At5g07340 Calnexin homolog 2, Arabidopsis thaliana

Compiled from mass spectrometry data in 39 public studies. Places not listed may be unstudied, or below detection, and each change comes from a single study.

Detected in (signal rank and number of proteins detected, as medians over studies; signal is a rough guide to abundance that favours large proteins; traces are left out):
• rosette	rank 600 of 3100 (2 studies, 350 to 840)
• seed	rank 1000 of 7800 (1 study)
• leaf	rank 950 of 3200 (3 studies, 430 to 2100)
• cell suspension culture	rank 1200 of 4800 (1 study)
• leaf trichomes	rank 560 of 940 (1 study)
• seedling	rank 1400 of 4700 (11 studies, middle half 1000 to 2300)
• mature pollen	rank 1300 of 3700 (1 study)
• seedling (Arabidopsis thaliana with Actinacidiphila bryophytorum)	rank 1100 of 2400 (1 study)
• cultured cells	rank 1500 of 3500 (3 studies, 630 to 1500)
• seedling (Arabidopsis thaliana with Actinacidiphila cocklensis)	rank 1300 of 2400 (1 study)
• root	rank 2100 of 5700 (6 studies, 1600 to 2900)
• shoot	rank 2100 of 4400 (5 studies, 1500 to 4000)
• leaf epidermis (Arabidopsis thaliana with Fusarium graminearum)	rank 2100 of 3600 (1 study)
• leaf epidermis	rank 2200 of 3700 (1 study)
• whole plant	rank 3100 of 5600 (4 studies, 2500 to 4000)

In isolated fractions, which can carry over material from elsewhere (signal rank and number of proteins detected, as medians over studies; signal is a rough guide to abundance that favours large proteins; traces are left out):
• chloroplasts	rank 970 of 3700 (1 study)
• seed, polysomes	rank 1200 of 5300 (1 study)
• seed, monosomes	rank 1900 of 6300 (1 study)

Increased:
• rosette leaves of hydroponically grown Arabidopsis thaliana Col-0 plants | iron deficiency vs control | 1.5× (n=4)
• rosette leaves of hydroponically grown Arabidopsis thaliana Col-0 plants | simultaneous copper and iron deficiency vs control | 1.8× (n=4)
• leaves of Arabidopsis thaliana | amiNAA10 knockdown vs wild type | 1.7× (n=3)
• leaves of 28-day-old Arabidopsis thaliana plants | pNHP1 line vs wild type | 3.5× (n=3)
• leaves of 28-day-old Arabidopsis thaliana plants | pNHP2 line vs wild type | 3.4× (n=3)
• Arabidopsis thaliana cell suspension cultures | light-grown vs dark-grown | 1.5× (n=4)

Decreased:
• Arabidopsis thaliana Col-0 plants | nitrogen starvation vs control with nitrogen | 1.6× (n=4)